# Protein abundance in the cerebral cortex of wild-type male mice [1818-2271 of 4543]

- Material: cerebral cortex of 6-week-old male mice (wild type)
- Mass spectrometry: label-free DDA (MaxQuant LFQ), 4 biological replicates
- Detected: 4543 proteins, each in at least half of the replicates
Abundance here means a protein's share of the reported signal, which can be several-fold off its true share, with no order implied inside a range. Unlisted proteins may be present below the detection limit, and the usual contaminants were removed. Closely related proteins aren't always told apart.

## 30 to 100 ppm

- Abcd3
- Abce1
- Abhd11
- Abhd16a
- Abhd17b
- Abhd6
- Ablim1
- Acad8
- Acadsb
- Acap2
- Acss1
- Actr10
- Acyp2
- Adgrl3
- Adissp
- Adrm1
- Agpat3
- Aip
- Ak2
- Akr1b7
- Akr1e2
- Alad
- Aldh3a2
- Aldh4a1
- Anapc4
- Anxa2
- Ap1s1
- Apba1
- Apba2
- Api5
- Aplp1
- Araf
- Arcn1
- Arhgap32
- Armc6
- Asah1
- Aspa
- Atg3
- Atg7
- Atxn10
- Bcl2l13
- Bcs1l
- Bola2
- Braf
- Brsk1
- Brsk2
- Btbd8
- Btf3
- Bub3
- C1qa
- C1qb
- C1ql3
- Ca4
- Cacna2d3
- Cacnb3
- Cacnb4
- Cacng2
- Camk2n1
- Camkk1
- Capn5
- Capza1
- Carhsp1
- Carmil2
- Cars1
- Cat
- Cbr3
- Cbs
- Cbx5
- Ccar2
- Ccdc22
- Ccny
- Cd34
- Cfap418
- Chl1
- Chmp2a
- Chmp5
- Chrm1
- Ckap5
- Clic4
- Clint1
- Clptm1
- Clvs1
- Cmbl
- Cmtm5
- Cnn3
- Cnnm1
- Cnpy2
- Cntn2
- Coasy
- Comt
- Comtd1
- Copg1
- Coro2a
- Coro7
- Cplx3
- Cpt1c
- Cryl1
- Csde1
- Ctnna1
- Ctsl
- Cx3cl1
- Cyld
- Daam1
- Dag1
- Ddi2
- Ddx49
- Ddx50
- Dgke
- Dgkh
- Dguok
- Dhrs1
- Dhx15
- Dip2b
- Diras1
- Dmac2l
- Dmd
- Dnajc7
- Doc2a
- Dpy19l1
- Drg2
- Dst
- Dtna
- Eci2
- Eftud2
- Eif3b
- Eif3e
- Eif3g
- Eif3k
- Eif3l
- Eif3m
- Eif4g2
- Eipr1
- Elavl2
- Elfn2
- Elmo2
- Elmod1
- Elp3
- Emc8
- Emd
- Epha4
- Epn2
- Eps15l1
- Ethe1
- Evl
- Exoc1
- Exoc5
- Faf2
- Fahd1
- FAM120A
- Fam131b
- Fam171a2
- Fam98b
- Fermt2
- Fn3k
- Fsd1
- G6pdx
- Gabra2
- Gart
- Gcdh
- Gclc
- Gde1
- Gga1
- Ggps1
- Glg1
- Gmppb
- Gnb4
- Gng13
- Gng4
- Gnpda1
- Gnpda2
- Gorasp2
- Gpc1
- Gprc5b
- Gpx1
- Gria4
- Grin2a
- Grk2
- Grm5
- Gstk1
- Gstz1
- H1-1
- Habp4
- Hdac2
- Hdlbp
- Hint3
- Hmgcl
- Hmgcs1
- Hnmt
- Hnrnpul1
- Hpx
- Hsd17b4
- Iars1
- Ift22
- Igsf21
- Iscu
- Itm2b
- Jup
- Kalrn
- Kcna1
- Kcnc1
- Kcnma1
- Kctd12
- Kiaa1210
- Kiaa1549
- Kif1a
- Kif5b
- Klc2
- Ktn1
- Lamp1
- Lamtor1
- Lars1
- Lgals1
- Lin7c
- Lmnb2
- Lnpk
- Lpgat1
- Lrpap1
- Lrrc47
- Lyrm4
- Macrod1
- Macrod2
- Magoh/Magohb
- Manf
- Map2k2
- Mapk8ip3
- Mark1
- Mark3
- Mat2b
- Mccc1
- Mccc2
- Mcee
- Metap2
- Mettl26
- Mien1
- Mix23
- Mlc1
- Mlec
- Mmgt1
- Mmut
- Mpp1
- Mrrf
- Msn
- Mtfp1
- Mtfr1l
- Mtmr1
- Nagk
- Nans
- Ndufaf2
- Necab1
- Nedd4l
- Nisch
- Nit1
- Nit2
- Nln
- Nmt2
- Nol3
- Nova1
- Nova2
- Nucb1
- Nucks1
- Nudcd3
- Nudt2
- Nudt21
- Numb
- Nwd2
- Ociad1
- Oga
- Osbpl8
- Oscp1
- Oxsr1
- Pabpn1
- Paip1
- Pak2
- Pak3
- Pam16
- Pck2
- Pdia4
- Pdk3
- Pef1
- Pex5l
- Pfdn6
- Pgam5
- Pgbd5
- Pitpnb
- Pitpnc1
- Pkp4
- Plch1
- Plcl2
- Plxna4
- Pmm1
- Poldip2
- Ppp1r12a
- Ppp2r2d
- Ppp2r5a
- Prelid3a
- Prkcd
- Prmt1
- Prmt8
- Prodh
- Prpf8
- Prrt3
- Psme1
- Psph
- Ptges2
- Ptgr2
- Ptk2
- Ptpre
- Ptprj
- Ptprn2
- Puf60
- Pycr2
- Q91V76 (Ester hydrolase C11orf54 homolog)
- Qars1
- Qki
- Rab12
- Rab24
- Rab2b
- Rab39b
- Rab3gap1
- Rab3gap2
- Rab8b
- Rabggta
- Rabl6
- Rad23a
- Ranbp3
- Rangap1
- Rbmxl1
- Rdx
- Rer1
- Rgs14
- Rhog
- Rhot2
- Rimbp2
- Rmdn3
- Rnpep
- Rpl37a
- Rpl39
- Rraga/Rragb
- Ruvbl1
- Ruvbl2
- Rwdd1
- S1pr1
- Sar1b
- Sart3
- Sema7a
- Serpina1b
- Serpinb1a
- Sez6l2
- Sf1
- Sf3b1
- Sf3b3
- Sh3gl3
- Sh3glb1
- Shisa7
- Shmt2
- Shroom2
- Sipa1l1
- Sipa1l3
- Sirt5
- Skt
- Slc16a1
- Slc25a18
- Slc27a4
- Slc30a1
- Slc7a14
- Slc7a8
- Slk
- Smap2
- Smpd3
- Snta1
- Snx1
- Snx27
- Snx30
- Snx4
- Snx5
- Snx6
- Spast
- Spcs2
- Sptb
- Src
- Srsf5
- Ssb
- Ssr4
- Stk24
- Stoml2
- Strn3
- Strn4
- Stub1
- Stx16
- Stx6
- Surf4
- Svip
- Syn3
- Syne2
- Sypl1
- Syt12
- Syt3
- Tanc2
- Tbca
- Tecpr1
- Tfam
- Tfrc
- Thrap3
- Tiam2
- Timm22
- Timm44
- Timm8a1
- Tm9sf2
- Tmem109
- Tmem11
- Tmem263
- Tmem33
- Tmem35a
- Tmod1
- Tnc
- Tnpo3
- Tom1
- Tomm34
- Tomm40l
- Tra2b
- Trap1
- Trappc3
- Trappc6b
- Trim23
- Trim3
- Trnt1
- Trp53i11
- Tsnax
- Ttc1
- Ttc7b
- Tuba8
- Txndc12
- U2af1
- Uba2
- Uba6
- Ube3a
- Ubl4a
- Ubxn1
- Uggt1
- Unc13a
- Vars1
- Vcam1
- Vgf
- Vps13c
- Vps33b
- Vps52
- Vti1b
- Wdfy1
- Wdr48
- Wdr54
- Wdr77
- Wfs1
- Wipi2
- Zc2hc1a